Polar metabolites of uninjected stage 41 Xenopus tropicalis tadpoles (HILIC positive mode)

Whole Xenopus tropicalis tadpoles were raised to stage 41, a free-swimming stage shortly before feeding begins. Each sample pooled ten tadpoles. Small polar metabolites were measured with a targeted LC-MS/MS panel in positive ionisation mode. These uninjected animals are the clutch-matched controls for an IMPDH2 overexpression experiment.

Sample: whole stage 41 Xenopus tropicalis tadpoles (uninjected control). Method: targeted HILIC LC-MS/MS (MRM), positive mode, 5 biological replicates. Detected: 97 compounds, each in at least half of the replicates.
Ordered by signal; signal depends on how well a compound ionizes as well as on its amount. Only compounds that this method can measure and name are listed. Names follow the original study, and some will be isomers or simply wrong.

- Creatine
- DOPA
- Histidine
- Arginine
- Glutamic acid
- Phenylalanine
- GMP
- Glutamine
- Choline
- Betaine
- Lysine
- Carnitine
- Dimethylarginine
- Inosine
- Nicotinamide
- Leucine or Norleucine
- Tyrosine
- Serine
- Cytidine
- CAR 2:0
- Putrescine
- Alanine
- Tryptophan
- Proline
- Aspartic acid
- N6,N6,N6-Trimethyllysine
- Threonine
- 7-Methylguanine
- Aminolevulinic acid
- Riboflavin
- Valine
- Uridine
- Isoleucine or Alloisoleucine
- Hydroxyproline
- Guanosine
- S-Adenosylmethionine
- N-Acetylarginine
- Asparagine
- 4-Guanidinobutanoic acid
- UMP
- 4-Aminobenzoic acid
- Carnosine
- Glycerophosphocholine
- Isovalerylcarnitine
- Methionine
- Guanine
- S-Methylcysteine
- 2-Aminoisobutyric acid
- Ornithine
- Deoxycytidine
- Argininosuccinic acid
- Vitamin D3
- 2-Aminobutyric acid
- Pyroglutamic acid
- S-Adenosylhomocysteine
- PC O-16:0/2:0
- Biliverdin
- Phosphorylcholine
- Glycine
- FAD
- Selenomethionine
- Homoarginine
- Glutarylcarnitine
- Cysteine
- Succinylcarnitine
- Retinal
- Creatinine
- Thiamine
- 5-Aminovaleric acid
- Adenosine
- Histamine
- Glycylproline
- Retinol
- 1-Methylguanosine
- Dihydrouracil
- Cystine
- Homocitrulline
- beta-Alanine
- 5'-Methylthioadenosine
- Taurine
- Methionine sulfoxide
- CAR 6:0
- Neopterin
- Deoxycarnitine
- 5-Methylcytidine
- NAD+
- cAMP
- Cytosine
- N6-Acetyllysine
- Deoxyguanosine
- Hypotaurine
- Ethanolamine
- Cysteinylglycine
- XMP
- 3-Aminoisobutyric acid
- Kynurenine
- Methylcobalamin

Creatine, free amino acids such as histidine, arginine and glutamate, and DOPA rank near the top. The prominence of DOPA fits active melanin synthesis in the pigment cells of a whole tadpole. At this stage the embryo still carries yolk, which contributes to the whole-body pool.